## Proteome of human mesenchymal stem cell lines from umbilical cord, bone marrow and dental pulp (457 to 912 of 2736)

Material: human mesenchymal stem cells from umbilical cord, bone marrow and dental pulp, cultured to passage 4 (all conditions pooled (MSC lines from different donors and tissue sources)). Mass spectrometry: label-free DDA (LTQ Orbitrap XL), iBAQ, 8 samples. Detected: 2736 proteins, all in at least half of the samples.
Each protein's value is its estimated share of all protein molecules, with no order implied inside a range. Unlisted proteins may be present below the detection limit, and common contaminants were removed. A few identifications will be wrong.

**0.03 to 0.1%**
- ACO2
- ACSL3
- ALDH7A1
- ANXA7
- AP2S1
- ASAH1
- ATP6V0D1
- ATP6V1A
- CAVIN3
- CDIPT
- CTSA
- DPP4
- EIF2S3/EIF2S3B
- EMD
- FAU
- FKBP9
- HLA-A
- HNRNPA1/HNRNPA1L2
- NDUFS3
- RAB14
- RAC1/RAC3
- RER1
- SPCS2
- U2AF2
- YBX1
- YIPF5

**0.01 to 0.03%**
- ACADM
- ACBD3
- ACLY
- ACOT1
- ACOT9
- ACP2
- ADD1
- AGPS
- AIFM1
- AIMP2
- AK2
- AK3
- ALDH3A2
- ALDOA
- AP2M1
- AP3B1
- AP3M1
- AP3S1
- ARHGAP1
- ARHGDIA
- ARPC3
- ASPH
- ATAD3A
- ATP1B3
- ATP2B4
- ATP5PD
- ATP6V1B2
- ATP6V1E1
- ATP6V1G1
- B2M
- BAG2
- BASP1
- BCAP31
- BUB3
- BZW1
- C10orf67
- C1QBP
- CAP1
- CAPN1
- CAPN2
- CAPNS1
- CAPRIN1
- CAPZA2
- CAT
- CAV2
- CBX3
- CCDC47
- CCT5
- CD151
- CD44
- CD81
- CDC42
- CHP1
- CISD2
- CLIC1
- CLTA
- CNN1
- COLGALT1
- COX5A
- COX6A1
- CPNE1
- CPT1A
- CSRP2
- CTNNA1
- CTNNB1
- CTSZ
- CTTN
- CYB5A
- CYB5B
- CYBRD1
- CYC1
- CYP1B1
- DARS1
- DBN1
- DDX1
- DDX39B
- DDX3X
- DDX5
- DERL1
- DHCR7
- DIABLO
- DLAT
- DLD
- DNAJB11
- DPM1
- DSTN
- DYNC1I2
- DYNC1LI2
- DYNLL1
- EBP
- ECI1
- EHD2
- EIF2S2
- EIF3A
- EIF3B
- EIF3C/EIF3CL
- EIF3D
- EIF3G
- EIF3I
- EIF3K
- EIF3M
- EIF4A3
- EIF5A/EIF5AL1
- ELAVL1
- EMC2
- EPDR1
- EPRS1
- ERLIN1
- ESYT2
- ETHE1
- F10
- FH
- FLOT1
- FLOT2
- FSCN1
- FTH1
- FUS
- G6PD
- GALNT1
- GALNT2
- GARS1
- GLG1
- GNA11
- GNAQ
- GNAS
- GNG12
- GNS
- GOLT1B
- GSN
- GSTP1
- H1-10
- H2AC1/H2AX
- HACD3
- HADH
- HIBADH
- HLA-C
- HM13
- HMGCL
- HNRNPA0
- HNRNPH1
- HNRNPL
- HNRNPR
- HNRNPUL2
- HSP90AA1
- HSPA1B/HSPA1A
- HYOU1
- IARS1
- IDH3A
- IER3IP1
- IGFBP7
- IKBIP
- ILF3
- ILK
- IMPDH2
- ITGA11
- ITGAV
- IVD
- KDELR1
- KDELR2
- KDELR3
- KHDRBS1
- KIF5B
- KPNB1
- LACTB
- LAMP2
- LARS1
- LDHB
- LETM1
- LIMA1
- LIMS1
- LOX
- LRP1
- LRPPRC
- LSS
- MAGT1
- MAP1LC3B/MAP1LC3B2
- MAP4
- MATR3
- MBOAT7
- ME2
- MFGE8
- MME
- MMP14
- MOGS
- MPDU1
- MRC2
- MRPS34
- MTDH
- MYH14
- MYO1B
- NAGK
- NAP1L1
- NDUFA10
- NDUFA13
- NDUFA8
- NDUFA9
- NDUFB10
- NDUFB3
- NDUFB9
- NDUFS1
- NDUFS2
- NDUFS5
- NDUFS8
- NDUFV1
- NDUFV2
- NIPSNAP1
- NIPSNAP3A
- NME2
- NNT
- NOP56
- NOP58
- NPC1
- NPC2
- NSF
- NUCB2
- NUDT21
- NUDT4B/NUDT4
- OCIAD1
- OGDH
- OXCT1
- P3H4
- PA2G4
- PALLD
- PAWR
- PBXIP1
- PCBP2
- PDCD6
- PDHA1
- PDIA5
- PDLIM5
- PFKP
- PLD3
- PLOD3
- PLP2
- PLPP3
- PML
- PON2
- PPA2
- PPP1R12A
- PRCP
- PRDX6
- PRKAR1A
- PRKDC
- PRPF19
- PRPS1
- PSMA2
- PSMA3
- PSMA4
- PSMA5
- PSMB1
- PSMB2
- PSMB3
- PSMB5
- PSMB6
- PSMC1
- PSMC2
- PSMC3
- PSMC5
- PSMC6
- PSMD11
- PSMD12
- PSMD13
- PSMD3
- PSMD6
- PSMD7
- PSMD8
- PTBP1
- PTGIS
- RAB10
- RAB18
- RAB2A
- RAB32
- RAD23B
- RAI14
- RALA
- RALY
- RARS1
- RBBP4
- RBM3
- RBMX
- RCN3
- RDH11
- REEP5
- RHOA
- RNH1
- RNPS1
- RPL36AL/RPL36A
- RPL37A
- RPLP1
- RPS15
- RPS21
- RSL1D1
- RSU1
- RTRAF
- S100A10
- SAMM50
- SCAMP3
- SCCPDH
- SCP2
- SDHA
- SDHB
- SEC23A
- SEC31A
- SEC61B
- SEC62
- SEC63
- SERBP1
- SERPINE2
- SF3B3
- SFXN1
- SGCD
- SGSH
- SLC16A3
- SLC25A12
- SLC25A4
- SLC2A1
- SLC30A7
- SLC35B2
- SLC39A14
- SLC39A7
- SLC7A5
- SND1
- SNRNP70
- SNRPA1
- SNRPE
- SPTBN1
- SQSTM1
- SRP14
- SRSF10
- SRSF9
- ST13/ST13P4/ST13P5
- STAT1
- STRAP
- STT3B
- STX12
- SUB1
- SUCLA2
- SUCLG1
- SUCLG2
- SYPL1
- TAGLN2
- TAPBP
- TAX1BP3
- TBL2
- TECR
- TFG
- TGFBI
- TIMM44
- TIMM50
- TIMP1
- TIMP3
- TLN1
- TM9SF2
- TM9SF3
- TMBIM6
- TMCO1
- TMED1
- TMED5
- TMOD3
- TMPO
- TMX1
- TMX3
- TOMM22
- TOMM40
- TOMM70
- TP53I11
- TPI1
- TPP1
- TRA2B
- TRAP1
- TRIM25
- TRIM28
- TST
- TUBA4A
- TUBB2A
- TUBB3
- TXN
- U2AF1
- UGGT1
- UQCRB
- UQCRC1
- UQCRFS1/UQCRFS1P1
- VAMP3/VAMP2
- VAPA
- VPS26A
- XRCC5
- XRCC6
- YIF1B
- YIPF4
- YWHAB
- YWHAH
- ZMPSTE24
- ZYX

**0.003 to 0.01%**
- ABCE1
- ABHD10
- ADD3
- COX20
- CRYAB
- DNAJC3
- DYNLT3
- EHD1
- EIF6
- EMP3
- ENG
- ETF1
- FAF2
- FBL
- FHL1
- GHITM
- GPD2
- HNRNPH3
- IARS2
- ISOC2
- ITGA2
- MARCKS
- MSMO1
- NCLN
- NDUFS7
- NNMT
- NOMO3/NOMO2
- PMPCB
- PSMA1
- PSMB4
- PSMC4
- RAP2C
- RECQL
- RRAGC/RRAGD
- SRPRA
- TARDBP
- VKORC1L1